# Disks large homolog 1 (Dlg1) in Rattus norvegicus

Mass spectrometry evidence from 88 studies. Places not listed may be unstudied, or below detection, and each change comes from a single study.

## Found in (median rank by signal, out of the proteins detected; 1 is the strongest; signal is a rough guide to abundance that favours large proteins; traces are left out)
visual cortex; rank 250 of 1900 (1 study)
cerebellum molecular layer; rank 520 of 5100 (1 study)
neurointermediate lobe of pituitary; rank 670 of 7400 (2 studies, 650 to 690)
nucleus accumbens; rank 640 of 5900 (2 studies, 600 to 680)
lateral septum; rank 580 of 3800 (1 study)
frontal cortex; rank 890 of 5800 (2 studies, 790 to 1000)
neocortex; rank 680 of 3300 (1 study)
cerebellar white matter; rank 860 of 4900 (1 study)
oligodendrocyte precursor cells; rank 740 of 3400 (1 study)
heart primordium; rank 1100 of 7200 (1 study)
medial prefrontal cortex; rank 890 of 4500 (1 study)
medial amygdala; rank 900 of 4500 (1 study)
primitive heart tube; rank 1200 of 7100 (1 study)
cerebral cortex; rank 970 of 3900 (1 study)
submandibular gland; rank 1100 of 4700 (1 study)
R28 cells; rank 1000 of 4200 (1 study)
kidney; rank 1200 of 5100 (5 studies, 690 to 1500)
brain; rank 910 of 3000 (8 studies, middle half 860 to 1400)
INS-1 cells; rank 1300 of 5000 (1 study)
heart; rank 1200 of 4200 (9 studies, middle half 1000 to 1300)
hippocampus; rank 1200 of 4400 (9 studies, middle half 830 to 1300)
RCS cells; rank 1100 of 3400 (1 study)
bone marrow mesenchymal stromal cells; rank 1600 of 7300 (1 study)
right ventricle; rank 1400 of 5300 (1 study)
prostate; rank 1200 of 3900 (1 study)
kidney tubules; rank 1500 of 5900 (1 study)
glomerulus; rank 1500 of 6200 (1 study)
right atrium; rank 1500 of 5700 (1 study)
spinal cord; rank 1500 of 5500 (4 studies, 1200 to 2100)
INS-1E cells; rank 1600 of 6300 (2 studies, 920 to 2200)
trigeminal ganglion; rank 1400 of 4800 (1 study)
left ventricle; rank 1500 of 5400 (1 study)
NR8383 macrophages; rank 750 of 1300 (1 study)
left atrium; rank 1600 of 5600 (1 study)
lung; rank 1600 of 5100 (3 studies, 1100 to 1900)
atrial cardiomyocytes; rank 1500 of 4400 (1 study)
heart ventricle; rank 1000 of 2100 (1 study)
INS-1 832/13 cells; rank 1300 of 3200 (1 study)
cardiomyocytes; rank 1500 of 4000 (3 studies, 970 to 1500)
cardiomyocyte-neuron co-culture; rank 1200 of 2500 (1 study)
liver; rank 1500 of 3500 (10 studies, middle half 1400 to 1700)
spinal dorsal horn; rank 1200 of 1700 (1 study)
heart left ventricle; rank 1700 of 3300 (4 studies, 1400 to 1900)
astrocytes; rank 1800 of 3700 (1 study)
NR8383 cells; rank 1900 of 3700 (2 studies, 770 to 3100)
spleen; rank 1700 of 2600 (1 study)
thymus; rank 2000 of 3800 (1 study)
ovary; rank 1600 of 2400 (1 study)
cardiac fibroblasts; rank 1800 of 2800 (1 study)
Sertoli cells; rank 2400 of 4400 (1 study)
cultured neuronal cells; rank 3100 of 6300 (1 study)
skeletal muscle; rank 2300 of 3400 (1 study)
cortical neurons; rank 3100 of 4700 (1 study)

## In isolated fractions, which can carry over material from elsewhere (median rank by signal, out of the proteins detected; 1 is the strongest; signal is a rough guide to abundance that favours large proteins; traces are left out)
hippocampus, synaptoneurosomes; rank 590 of 3800 (1 study)
frontal cortex, synaptosomes; rank 860 of 6700 (1 study)
striatum, membranes; rank 620 of 2400 (1 study)
L6 myoblasts, membranes; rank 1000 of 6200 (1 study)
PC12 cells, culture medium; rank 570 of 1900 (1 study)
INS-1E cells, nucleus; rank 1300 of 9300 (1 study)
INS-1E cells, membranes; rank 2200 of 9300 (1 study)

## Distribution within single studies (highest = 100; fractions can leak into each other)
brain 100, kidney 36, lung 31, heart 22, down to testis 4
kidney 100, lung 79, skeletal muscle 43, testis 17
fractions of INS-1E cells: nucleus 100, whole 36, membranes 33, cytoplasm 23

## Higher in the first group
membrane-enriched fraction of rat L6 myoblast cell line differentiated into myotubes | 7-day myotubes vs undifferentiated myoblasts | 1.5× (n=3)
primary oligodendrocyte precursor cells from neonatal rat cortex, differentiated in culture | 6 days of differentiation vs undifferentiated | 1.7× (n=2)
secreted proteins in the culture medium of rat PC12 cells | VAMP7 knockout vs wild type | 2.3× (n=3)

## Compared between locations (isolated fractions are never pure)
Rattus norvegicus brain | synaptic vesicle fraction vs synaptosome fraction | 15× lower (n=3)
Rattus norvegicus INS-1E cells | cytoplasm vs total lysate | 2.1× lower (n=3)
Rattus norvegicus INS-1E cells | nucleus vs total lysate | 2.6× higher (n=3)
Rattus norvegicus | liver vs brain | 5.8× lower (n=8, technical repeats)
Rattus norvegicus | leg muscle vs kidney | 2.1× lower (n=4)
Rattus norvegicus | testis vs kidney | 5.6× lower (n=4)